# Cavia porcellus Myoferlin (MYOF)

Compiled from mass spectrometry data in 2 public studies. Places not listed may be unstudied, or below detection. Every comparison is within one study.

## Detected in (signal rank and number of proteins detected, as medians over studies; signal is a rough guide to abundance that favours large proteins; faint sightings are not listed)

- sclera: rank 26 of 6100 (1 study)
- choroid: rank 48 of 6700 (1 study)

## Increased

- aortic constriction plus isoproterenol heart failure vs sham control — left ventricle free wall of guinea pig hearts — 1.5× (n=4)